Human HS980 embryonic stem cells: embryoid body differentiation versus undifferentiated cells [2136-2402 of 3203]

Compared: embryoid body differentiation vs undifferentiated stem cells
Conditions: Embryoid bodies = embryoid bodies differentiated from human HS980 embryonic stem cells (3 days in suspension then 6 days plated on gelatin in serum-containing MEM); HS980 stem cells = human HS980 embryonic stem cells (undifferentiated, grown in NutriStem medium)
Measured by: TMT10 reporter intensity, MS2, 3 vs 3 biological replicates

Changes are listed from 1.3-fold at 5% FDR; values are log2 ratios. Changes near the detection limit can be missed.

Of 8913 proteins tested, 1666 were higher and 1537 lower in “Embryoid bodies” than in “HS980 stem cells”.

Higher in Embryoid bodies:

| gene name | protein | log2 fold change | same direction in |
| --- | --- | --- | --- |
| SMAD3 | Mothers against decapentaplegic homolog 3 | +0.6 | 3/3 |
| WASHC4 | WASH complex subunit 4 | +0.6 | 3/3 |
| RENBP | N-acylglucosamine 2-epimerase | +0.6 | 3/3 |
| RIPOR2 | Rho family-interacting cell polarization regulator 2 | +0.6 | 3/3 |
| ARHGAP8 | Rho GTPase-activating protein 8 | +0.6 | 3/3 |
| SLC38A1 | Sodium-coupled neutral amino acid symporter 1 | +0.6 | 3/3 |
| MTMR10 | Myotubularin-related protein 10 | +0.6 | 3/3 |
| VPS28 | Vacuolar protein sorting-associated protein 28 homolog | +0.6 | 3/3 |
| MPP7 | MAGUK p55 subfamily member 7 | +0.6 | 3/3 |
| PLPP3 | Phospholipid phosphatase 3 | +0.6 | 3/3 |
| MYH14 | Myosin-14 | +0.6 | 3/3 |
| PRDM2 | PR domain zinc finger protein 2 | +0.6 | 3/3 |
| PLEKHA8 | Pleckstrin homology domain-containing family A member 8 | +0.6 | 3/3 |
| PTPN21 | Tyrosine-protein phosphatase non-receptor type 21 | +0.6 | 3/3 |
| HMGN1 | Non-histone chromosomal protein HMG-14 | +0.6 | 3/3 |
| PALS1 | Protein PALS1 | +0.6 | 3/3 |
| CHMP2A | Charged multivesicular body protein 2a | +0.6 | 3/3 |
| CBR4 | 3-oxoacyl-[acyl-carrier-protein] reductase | +0.6 | 3/3 |
| WTIP | Wilms tumor protein 1-interacting protein | +0.6 | 3/3 |
| SWAP70 | Switch-associated protein 70 | +0.6 | 3/3 |
| LOXL2 | Lysyl oxidase homolog 2 | +0.6 | 3/3 |
| ACAD10 | Acyl-CoA dehydrogenase family member 10 | +0.6 | 3/3 |
| MOV10 | Helicase MOV-10 | +0.6 | 3/3 |
| PTP4A1 | Protein tyrosine phosphatase type IVA 1 | +0.6 | 3/3 |
| LRRC42 | Leucine-rich repeat-containing protein 42 | +0.6 | 3/3 |
| EEA1 | Early endosome antigen 1 | +0.6 | 3/3 |
| BMP1 | Bone morphogenetic protein 1 | +0.6 | 3/3 |
| ARHGAP10 | Rho GTPase-activating protein 10 | +0.6 | 3/3 |
| MAML2 | Mastermind-like protein 2 | +0.6 | 3/3 |
| NFKBIE | NF-kappa-B inhibitor epsilon | +0.6 | 3/3 |
| CAB39 | Calcium-binding protein 39 | +0.6 | 3/3 |
| EHD1 | EH domain-containing protein 1 | +0.6 | 3/3 |
| SLC36A1 | Proton-coupled amino acid transporter 1 | +0.6 | 2/2 |
| POSTN | Periostin | +0.6 | 3/3 |
| CBX5 | Chromobox protein homolog 5 | +0.6 | 3/3 |
| SLC27A1 | Long-chain fatty acid transport protein 1 | +0.6 | 3/3 |
| IFIT5 | Interferon-induced protein with tetratricopeptide repeats 5 | +0.6 | 3/3 |
| TSC22D2 | TSC22 domain family protein 2 | +0.6 | 3/3 |
| PLGRKT | Plasminogen receptor (KT) | +0.6 | 3/3 |
| SPINT1 | Kunitz-type protease inhibitor 1 | +0.6 | 3/3 |
| NMRAL1 | NmrA-like family domain-containing protein 1 | +0.6 | 3/3 |
| HECW1 | E3 ubiquitin-protein ligase HECW1 | +0.6 | 3/3 |
| PRSS8 | Prostasin | +0.6 | 3/3 |
| GAS2L3 | GAS2-like protein 3 | +0.6 | 3/3 |
| LASP1 | LIM and SH3 domain protein 1 | +0.6 | 3/3 |
| VPS11 | Vacuolar protein sorting-associated protein 11 homolog | +0.6 | 3/3 |
| TMEM263 | Transmembrane protein 263 | +0.6 | 3/3 |
| PIP4K2B | Phosphatidylinositol 5-phosphate 4-kinase type-2 beta | +0.6 | 3/3 |
| GSTM2 | Glutathione S-transferase Mu 2 | +0.6 | 3/3 |
| STARD13 | StAR-related lipid transfer protein 13 | +0.6 | 3/3 |
| ARHGEF12 | Rho guanine nucleotide exchange factor 12 | +0.6 | 3/3 |
| SEMA3C | Semaphorin-3C | +0.6 | 3/3 |
| CNDP2 | Cytosolic non-specific dipeptidase | +0.6 | 3/3 |
| CYTH1 | Cytohesin-1 | +0.6 | 3/3 |
| STAM2 | Signal transducing adapter molecule 2 | +0.6 | 3/3 |
| TRPM4 | Transient receptor potential cation channel subfamily M member 4 | +0.6 | 3/3 |
| KCNMA1 | Calcium-activated potassium channel subunit alpha-1 | +0.5 | 3/3 |
| NCOR1 | Nuclear receptor corepressor 1 | +0.5 | 3/3 |
| OSMR | Oncostatin-M-specific receptor subunit beta | +0.5 | 3/3 |
| SYNE2 | Nesprin-2 | +0.5 | 3/3 |
| HMGN4 | High mobility group nucleosome-binding domain-containing protein 4 | +0.5 | 3/3 |
| SLC19A2 | Thiamine transporter 1 | +0.5 | 3/3 |
| SMAD2 | Mothers against decapentaplegic homolog 2 | +0.5 | 3/3 |
| RSPRY1 | RING finger and SPRY domain-containing protein 1 | +0.5 | 3/3 |
| GLCCI1 | Glucocorticoid-induced transcript 1 protein | +0.5 | 3/3 |
| ABCC10 | ATP-binding cassette sub-family C member 10 | +0.5 | 3/3 |
| ARPC5 | Actin-related protein 2/3 complex subunit 5 | +0.5 | 3/3 |
| MXRA8 | Matrix remodeling-associated protein 8 | +0.5 | 3/3 |
| PRDX5 | Peroxiredoxin-5, mitochondrial | +0.5 | 3/3 |
| ACADVL | Very long-chain specific acyl-CoA dehydrogenase, mitochondrial | +0.5 | 3/3 |
| AKT3 | RAC-gamma serine/threonine-protein kinase | +0.5 | 3/3 |
| DYNLL2 | Dynein light chain 2, cytoplasmic | +0.5 | 3/3 |
| FIGN | Fidgetin | +0.5 | 3/3 |
| GATA6 | Transcription factor GATA-6 | +0.5 | 3/3 |
| WDR13 | WD repeat-containing protein 13 | +0.5 | 3/3 |
| COMMD9 | COMM domain-containing protein 9 | +0.5 | 3/3 |
| PGM3 | Phosphoacetylglucosamine mutase | +0.5 | 3/3 |
| CYRIB | CYFIP-related Rac1 interactor B | +0.5 | 3/3 |
| ECM1 | Extracellular matrix protein 1 | +0.5 | 3/3 |
| ZFYVE21 | Zinc finger FYVE domain-containing protein 21 | +0.5 | 3/3 |
| GGPS1 | Geranylgeranyl pyrophosphate synthase | +0.5 | 3/3 |
| C7orf25 | UPF0415 protein C7orf25 | +0.5 | 3/3 |
| RAB4B | Ras-related protein Rab-4B | +0.5 | 3/3 |
| LIN37 | Protein lin-37 homolog | +0.5 | 3/3 |
| WDR91 | WD repeat-containing protein 91 | +0.5 | 3/3 |
| STX5 | Syntaxin-5 | +0.5 | 3/3 |
| TMEM9 | Proton-transporting V-type ATPase complex assembly regulator TMEM9 | +0.5 | 3/3 |
| SNX3 | Sorting nexin-3 | +0.5 | 3/3 |
| HDAC10 | Polyamine deacetylase HDAC10 | +0.5 | 3/3 |
| PTGFRN | Prostaglandin F2 receptor negative regulator | +0.5 | 3/3 |
| AHDC1 | Transcription factor Gibbin | +0.5 | 3/3 |
| FEZ2 | Fasciculation and elongation protein zeta-2 | +0.5 | 3/3 |
| PABIR2 | PABIR family member 2 | +0.5 | 3/3 |
| COMMD5 | COMM domain-containing protein 5 | +0.5 | 3/3 |
| STON2 | Stonin-2 | +0.5 | 3/3 |
| CTDSP1 | Carboxy-terminal domain RNA polymerase II polypeptide A small phosphatase 1 | +0.5 | 3/3 |
| STING1 | Stimulator of interferon genes protein | +0.5 | 3/3 |
| COMT | Catechol O-methyltransferase | +0.5 | 3/3 |
| ZNF114 | Zinc finger protein 114 | +0.5 | 3/3 |
| ERVH48-1 | Suppressyn | +0.5 | 3/3 |
| GREM1 | Gremlin-1 | +0.5 | 3/3 |
| SEPTIN11 | Septin-11 | +0.5 | 3/3 |
| TMED4 | Transmembrane emp24 domain-containing protein 4 | +0.5 | 3/3 |
| CNKSR1 | Connector enhancer of kinase suppressor of ras 1 | +0.5 | 3/3 |
| TMEM192 | Transmembrane protein 192 | +0.5 | 3/3 |
| PLS1 | Plastin-1 | +0.5 | 3/3 |
| LNPK | Endoplasmic reticulum junction formation protein lunapark | +0.5 | 3/3 |
| GXYLT1 | Glucoside xylosyltransferase 1 | +0.5 | 3/3 |
| PTPRM | Receptor-type tyrosine-protein phosphatase mu | +0.5 | 3/3 |
| RYBP | RING1 and YY1-binding protein | +0.5 | 3/3 |
| PCYT2 | Ethanolamine-phosphate cytidylyltransferase | +0.5 | 3/3 |
| ADAMTS2 | A disintegrin and metalloproteinase with thrombospondin motifs 2 | +0.5 | 3/3 |
| HNRNPUL2 | Heterogeneous nuclear ribonucleoprotein U-like protein 2 | +0.5 | 3/3 |
| KIAA1549 | UPF0606 protein KIAA1549 | +0.5 | 3/3 |
| SSH3 | Protein phosphatase Slingshot homolog 3 | +0.5 | 3/3 |
| ITSN2 | Intersectin-2 | +0.5 | 3/3 |
| ARHGAP32 | Rho GTPase-activating protein 32 | +0.5 | 3/3 |
| GRAMD4 | GRAM domain-containing protein 4 | +0.5 | 3/3 |
| CEBPB | CCAAT/enhancer-binding protein beta | +0.5 | 3/3 |
| TBC1D5 | TBC1 domain family member 5 | +0.5 | 3/3 |
| PTGR3 | Prostaglandin reductase 3 | +0.5 | 3/3 |
| PDSS1 | All trans-polyprenyl-diphosphate synthase PDSS1 | +0.5 | 3/3 |
| CDH6 | Cadherin-6 | +0.5 | 3/3 |
| AMOTL2 | Angiomotin-like protein 2 | +0.5 | 3/3 |
| WNT11 | Protein Wnt-11 | +0.5 | 3/3 |
| MYO9B | Unconventional myosin-IXb | +0.5 | 3/3 |
| TM9SF4 | Transmembrane 9 superfamily member 4 | +0.5 | 3/3 |
| FBXO4 | F-box only protein 4 | +0.5 | 3/3 |
| TECPR2 | Tectonin beta-propeller repeat-containing protein 2 | +0.5 | 3/3 |
| MIDEAS | Mitotic deacetylase-associated SANT domain protein | +0.5 | 3/3 |
| GGCX | Vitamin K-dependent gamma-carboxylase | +0.5 | 3/3 |
| AXL | Tyrosine-protein kinase receptor UFO | +0.5 | 3/3 |
| KMT2C | Histone-lysine N-methyltransferase 2C | +0.5 | 3/3 |

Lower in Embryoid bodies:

| symbol | protein | log2 fold change | same direction in |
| --- | --- | --- | --- |
| RPS13 | Small ribosomal subunit protein uS15 | -0.5 | 3/3 |
| PECR | Peroxisomal trans-2-enoyl-CoA reductase | -0.5 | 3/3 |
| MAP4K4 | non-specific serine/threonine protein kinase | -0.5 | 3/3 |
| NSUN5 | 28S rRNA (cytosine-C(5))-methyltransferase | -0.5 | 3/3 |
| BCAS4 | Breast carcinoma-amplified sequence 4 | -0.5 | 3/3 |
| FDPS | Farnesyl pyrophosphate synthase | -0.5 | 3/3 |
| GFM1 | Elongation factor G, mitochondrial | -0.5 | 3/3 |
| DPYSL2 | Dihydropyrimidinase-related protein 2 | -0.5 | 3/3 |
| RPS9 | Small ribosomal subunit protein uS4 | -0.5 | 3/3 |
| PPM1E | Protein phosphatase 1E | -0.5 | 3/3 |
| RPUSD2 | Pseudouridylate synthase RPUSD2 | -0.5 | 3/3 |
| PHYH | Phytanoyl-CoA dioxygenase, peroxisomal | -0.5 | 3/3 |
| RPL14 | Large ribosomal subunit protein eL14 | -0.5 | 3/3 |
| LRIG2 | Leucine-rich repeats and immunoglobulin-like domains protein 2 | -0.5 | 3/3 |
| KCNN2 | Small conductance calcium-activated potassium channel protein 2 | -0.5 | 3/3 |
| CEP43 | Centrosomal protein 43 | -0.5 | 3/3 |
| MGME1 | Mitochondrial genome maintenance exonuclease 1 | -0.5 | 3/3 |
| NARF | Nuclear prelamin A recognition factor | -0.5 | 3/3 |
| SLC22A17 | Solute carrier family 22 member 17 | -0.5 | 3/3 |
| SASS6 | Spindle assembly abnormal protein 6 homolog | -0.5 | 3/3 |
| MCM3 | DNA replication licensing factor MCM3 | -0.5 | 3/3 |
| DIRAS1 | GTP-binding protein Di-Ras1 | -0.5 | 3/3 |
| TRIM14 | Tripartite motif-containing protein 14 | -0.5 | 3/3 |
| ERVMER34-1 | Endogenous retroviral envelope protein HEMO | -0.5 | 3/3 |
| AHCY | Adenosylhomocysteinase | -0.5 | 3/3 |
| RTN1 | Reticulon-1 | -0.5 | 3/3 |
| PABPC4 | Polyadenylate-binding protein 4 | -0.5 | 3/3 |
| YJU2 | Splicing factor YJU2 | -0.5 | 3/3 |
| NOC2L | Nucleolar complex protein 2 homolog | -0.5 | 3/3 |
| DNTTIP2 | Deoxynucleotidyltransferase terminal-interacting protein 2 | -0.5 | 3/3 |
| MSMO1 | Methylsterol monooxygenase 1 | -0.5 | 3/3 |
| NME2/NME2P1 | Nucleoside diphosphate kinase B | -0.5 | 3/3 |
| HSD17B7 | 3-keto-steroid reductase/17-beta-hydroxysteroid dehydrogenase 7 | -0.5 | 3/3 |
| KCTD5 | BTB/POZ domain-containing protein KCTD5 | -0.5 | 3/3 |
| TTC1 | Tetratricopeptide repeat protein 1 | -0.5 | 3/3 |
| DPH1 | 2-(3-amino-3-carboxypropyl)histidine synthase subunit 1 | -0.5 | 3/3 |
| CHORDC1 | Cysteine and histidine-rich domain-containing protein 1 | -0.5 | 3/3 |
| CKMT1A | Creatine kinase U-type, mitochondrial | -0.5 | 3/3 |
| DDR1 | Epithelial discoidin domain-containing receptor 1 | -0.5 | 3/3 |
| RCC1L | RCC1-like G exchanging factor-like protein | -0.5 | 3/3 |
| UPF3A | Regulator of nonsense transcripts 3A | -0.5 | 3/3 |
| MCM5 | DNA replication licensing factor MCM5 | -0.5 | 3/3 |
| NFATC2IP | NFATC2-interacting protein | -0.5 | 3/3 |
| NUDC | Nuclear migration protein nudC | -0.5 | 3/3 |
| NDC80 | Kinetochore protein NDC80 homolog | -0.5 | 3/3 |
| ACTR5 | Actin-related protein 5 | -0.5 | 3/3 |
| DIPK2A | Divergent protein kinase domain 2A | -0.5 | 3/3 |
| MRPS17 | Small ribosomal subunit protein uS17m | -0.5 | 3/3 |
| UTP11 | Probable U3 small nucleolar RNA-associated protein 11 | -0.5 | 3/3 |
| GPATCH2L | G patch domain-containing protein 2-like | -0.5 | 3/3 |
| BBS9 | Protein PTHB1 | -0.5 | 3/3 |
| PDK3 | [Pyruvate dehydrogenase (acetyl-transferring)] kinase isozyme 3, mitochondrial | -0.5 | 3/3 |
| RPS3A | Small ribosomal subunit protein eS1 | -0.5 | 3/3 |
| POLR3D | DNA-directed RNA polymerase III subunit RPC4 | -0.5 | 3/3 |
| DHX29 | ATP-dependent RNA helicase DHX29 | -0.5 | 3/3 |
| DDX49 | Probable ATP-dependent RNA helicase DDX49 | -0.5 | 3/3 |
| MAP7D2 | MAP7 domain-containing protein 2 | -0.5 | 3/3 |
| CEP97 | Centrosomal protein of 97 kDa | -0.5 | 3/3 |
| POMK | Protein O-mannose kinase | -0.5 | 3/3 |
| RNF20 | E3 ubiquitin-protein ligase BRE1A | -0.5 | 3/3 |
| TFE3 | Transcription factor E3 | -0.5 | 3/3 |
| ATAD3B | ATPase family AAA domain-containing protein 3B | -0.5 | 3/3 |
| BLTP3B | Bridge-like lipid transfer protein family member 3B | -0.5 | 3/3 |
| CHST7 | Carbohydrate sulfotransferase 7 | -0.5 | 3/3 |
| PATZ1 | POZ-, AT hook-, and zinc finger-containing protein 1 | -0.5 | 3/3 |
| HAUS2 | HAUS augmin-like complex subunit 2 | -0.5 | 3/3 |
| C8orf33 | UPF0488 protein C8orf33 | -0.5 | 3/3 |
| YARS1 | Tyrosine--tRNA ligase, cytoplasmic | -0.5 | 3/3 |
| PROCR | Endothelial protein C receptor | -0.5 | 3/3 |
| KIN | DNA/RNA-binding protein KIN17 | -0.5 | 3/3 |
| ARL2 | ADP-ribosylation factor-like protein 2 | -0.5 | 3/3 |
| LIN28B | Lin-28 homolog B | -0.5 | 3/3 |
| ZNF280C | Zinc finger protein 280C | -0.5 | 3/3 |
| RRP12 | RRP12-like protein | -0.5 | 3/3 |
| HMGN5 | High mobility group nucleosome-binding domain-containing protein 5 | -0.5 | 3/3 |
| MCM6 | DNA replication licensing factor MCM6 | -0.5 | 3/3 |
| MRTO4 | mRNA turnover protein 4 homolog | -0.5 | 3/3 |
| TRAP1 | Heat shock protein 75 kDa, mitochondrial | -0.5 | 3/3 |
| TTC4 | Tetratricopeptide repeat protein 4 | -0.5 | 3/3 |
| RPL34 | Large ribosomal subunit protein eL34 | -0.5 | 3/3 |
| SHPRH | E3 ubiquitin-protein ligase SHPRH | -0.5 | 3/3 |
| ALDH18A1 | Delta-1-pyrroline-5-carboxylate synthase | -0.4 | 3/3 |
| POLR3F | DNA-directed RNA polymerase III subunit RPC6 | -0.4 | 3/3 |
| STAT3 | Signal transducer and activator of transcription 3 | -0.4 | 3/3 |
| DDX10 | Probable ATP-dependent RNA helicase DDX10 | -0.4 | 3/3 |
| PPP2R1B | Serine/threonine-protein phosphatase 2A 65 kDa regulatory subunit A beta isoform | -0.4 | 3/3 |
| PRMT3 | Protein arginine N-methyltransferase 3 | -0.4 | 3/3 |
| PDCD11 | Protein RRP5 homolog | -0.4 | 3/3 |
| PPAT | Amidophosphoribosyltransferase | -0.4 | 3/3 |
| RPL30 | Large ribosomal subunit protein eL30 | -0.4 | 3/3 |
| EIF1AX | Eukaryotic translation initiation factor 1A, X-chromosomal | -0.4 | 3/3 |
| EPHA7 | Ephrin type-A receptor 7 | -0.4 | 3/3 |
| TFAP4 | Transcription factor AP-4 | -0.4 | 3/3 |
| TBKBP1 | TANK-binding kinase 1-binding protein 1 | -0.4 | 3/3 |
| CLPX | ATP-dependent clpX-like chaperone, mitochondrial | -0.4 | 3/3 |
| TDP2 | Tyrosyl-DNA phosphodiesterase 2 | -0.4 | 3/3 |
| NIP7 | 60S ribosome subunit biogenesis protein NIP7 homolog | -0.4 | 3/3 |
| SACS | Sacsin | -0.4 | 3/3 |
| UBE2J2 | Ubiquitin-conjugating enzyme E2 J2 | -0.4 | 3/3 |
| RPL29 | Large ribosomal subunit protein eL29 | -0.4 | 3/3 |
| ZNF24 | Zinc finger protein 24 | -0.4 | 3/3 |
| GPRC5B | G-protein coupled receptor family C group 5 member B | -0.4 | 3/3 |
| TCEAL5 | Transcription elongation factor A protein-like 5 | -0.4 | 3/3 |
| RECQL5 | ATP-dependent DNA helicase Q5 | -0.4 | 3/3 |
| RPL7A | Large ribosomal subunit protein eL8 | -0.4 | 3/3 |
| LARP4 | La-related protein 4 | -0.4 | 3/3 |
| UBE3D | E3 ubiquitin-protein ligase E3D | -0.4 | 3/3 |
| IVL | Involucrin | -0.4 | 3/3 |
| TYW1/TYW1B | S-adenosyl-L-methionine-dependent tRNA 4-demethylwyosine synthase TYW1 | -0.4 | 3/3 |
| RFC1 | Replication factor C subunit 1 | -0.4 | 3/3 |
| THG1L | Probable tRNA(His) guanylyltransferase | -0.4 | 3/3 |
| BRWD1 | Bromodomain and WD repeat-containing protein 1 | -0.4 | 3/3 |
| RPS15A | Small ribosomal subunit protein uS8 | -0.4 | 3/3 |
| ABTB2 | Ankyrin repeat and BTB/POZ domain-containing protein 2 | -0.4 | 3/3 |
| POLR1H | DNA-directed RNA polymerase I subunit RPA12 | -0.4 | 3/3 |
| TMEM259 | Membralin | -0.4 | 3/3 |
| BARD1 | BRCA1-associated RING domain protein 1 | -0.4 | 3/3 |
| USP22 | Ubiquitin carboxyl-terminal hydrolase 22 | -0.4 | 3/3 |
| PHB1 | Prohibitin 1 | -0.4 | 3/3 |
| SH3D19 | SH3 domain-containing protein 19 | -0.4 | 3/3 |
| AATF | Protein AATF | -0.4 | 3/3 |
| CNOT8 | CCR4-NOT transcription complex subunit 8 | -0.4 | 3/3 |
| ADAMTS4 | A disintegrin and metalloproteinase with thrombospondin motifs 4 | -0.4 | 3/3 |
| PCGF6 | Polycomb group RING finger protein 6 | -0.4 | 3/3 |
| FAR2 | Fatty acyl-CoA reductase 2 | -0.4 | 3/3 |
| DNMT1 | DNA (cytosine-5)-methyltransferase 1 | -0.4 | 3/3 |
| KMT2A | Histone-lysine N-methyltransferase 2A | -0.4 | 3/3 |
| ARSL | Arylsulfatase L | -0.4 | 3/3 |
| CKAP2 | Cytoskeleton-associated protein 2 | -0.4 | 3/3 |
| MARCKSL1 | MARCKS-related protein | -0.4 | 3/3 |
| TSKU | Tsukushi | -0.4 | 3/3 |
| LRPPRC | Leucine-rich PPR motif-containing protein, mitochondrial | -0.4 | 3/3 |
| POLE | DNA polymerase epsilon catalytic subunit A | -0.4 | 3/3 |
| AACS | Acetoacetyl-CoA synthetase | -0.4 | 3/3 |